== Src kinase-associated phosphoprotein 1 (Skap1) in Mus musculus ==

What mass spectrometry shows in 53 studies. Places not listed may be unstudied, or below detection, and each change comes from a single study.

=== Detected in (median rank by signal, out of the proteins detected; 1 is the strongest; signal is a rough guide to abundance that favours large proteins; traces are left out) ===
  thymus  #1500 of 7800 (3 studies, 1500 to 3200)
  CD4+ T cells  #1300 of 6100 (9 studies, middle half 1200 to 2000)
  T cells  #1600 of 6100 (3 studies, 1300 to 2300)
  activated splenocytes  #1500 of 5000 (1 study)
  γδT17 cells  #1600 of 6100 (1 study)
  naive CD4+ T cells  #1300 of 3800 (3 studies, 1100 to 1400)
  naive CD8+ T cells  #1700 of 4700 (2 studies, 1300 to 2100)
  Th2 cells  #2500 of 7200 (2 studies, 1200 to 3700)
  CD8+ T cells  #2600 of 6600 (13 studies, middle half 1800 to 3600)
  spleen T cells  #1900 of 3300 (1 study)
  activated CD4+ T cells  #2300 of 4600 (2 studies, 2000 to 2500)
  blood basophils  #2000 of 3700 (1 study)
  induced regulatory T cells  #2400 of 3800 (1 study)
  T-cell blasts  #2500 of 4100 (1 study)
  cytotoxic T cells  #3300 of 6700 (4 studies, 2300 to 3700)
  lymph node T cells  #3700 of 7000 (1 study)
  Th17 cells  #3500 of 6000 (1 study)
  lung  #4000 of 6600 (1 study)
  spleen  #5100 of 8300 (3 studies, 4500 to 5100)

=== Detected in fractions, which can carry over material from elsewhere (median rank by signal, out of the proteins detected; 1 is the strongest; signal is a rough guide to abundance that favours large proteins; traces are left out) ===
  T-cell blasts, T-cell immunological synaptosomes  #380 of 3300 (1 study)
  induced regulatory T cells, cell surface  #610 of 2400 (1 study)

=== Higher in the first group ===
  IgE and IL-33 vs untreated, in cultured primary mouse mast cells: 2.2x (n=4)
  IL-4 and IL-33 vs untreated, in cultured primary mouse mast cells: 1.6x (n=4)
  IgE, IL-4 and IL-33 vs untreated, in cultured primary mouse mast cells: 1.7x (n=4)
  4 weeks vs 1 week of age, in spleen of C57BL/6J mice: 2.3x (n=10)
  8 weeks vs 4 weeks of age, in spleen of C57BL/6J mice: 1.5x (n=10)

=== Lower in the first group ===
  FOXK1 overexpression vs empty vector, both activated with CD3/CD28 for 24 h, in primary CD4+ T cells from mice transduced with a Foxk1 vector vs primary CD4+ T cells from mice transduced with an empty vector: 1.6x (n=4)
  CD3/CD28 activation for 24 h vs non-stimulated, empty vector, in primary CD4+ T cells from mice transduced with an empty vector: 2.1x (n=4)
  CD3/CD28 activation for 48 h vs non-stimulated, empty vector, in primary CD4+ T cells from mice transduced with an empty vector: 4.1x (n=4)
  Dot1l knockout vs wild type, in mouse CD8 T cells activated and expanded in culture for 8 days: 1.9x (n=4)
  SGC-0946 vs DMSO, in mouse CD8 T cells activated and expanded in culture for 8 days: 1.6x (n=4)
  CD3/CD28 stimulation for 48 h vs not stimulated, Foxk1 knockout, in CD8+ T cells from wild-type mice: 2x (n=4)
  24 h activation with anti-CD3/CD28 vs resting, young mice, in naive CD4+ T cells purified from spleens of mice: 2.3x (n=3)
  cold (5 °C) vs thermoneutral (30 °C), 3 weeks, in subcutaneous white adipose tissue of male C57BL/6J mice: 1.9x (n=5)

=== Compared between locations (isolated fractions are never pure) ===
  TIS vs parental cell lysate, in Mus musculus T-cell blasts: 37x higher (n=3)
  exosomes vs parental cell lysate, in Mus musculus T-cell blasts: 3.8x higher (n=3)
  TIS vs parental cell lysate, in Mus musculus T-cell blasts: 28x higher (n=3)
  exosomes vs parental cell lysate, in Mus musculus T-cell blasts: 4.5x higher (n=3)

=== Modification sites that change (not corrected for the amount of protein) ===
  Y142 phosphorylation (Q3UUV5): TCR stimulation (15 s) vs unstimulated, in short-term expanded primary CD4+ T cells from mouse lymph nodes and spleen: 1.9x lower (n=3)
  Y142 phosphorylation (Q3UUV5): TCR stimulation (120 s) vs unstimulated, in short-term expanded primary CD4+ T cells from mouse lymph nodes and spleen: 1.8x lower (n=3)
  Y142 phosphorylation (Q3UUV5): TCR stimulation (300 s) vs unstimulated, in short-term expanded primary CD4+ T cells from mouse lymph nodes and spleen: 2x lower (n=3)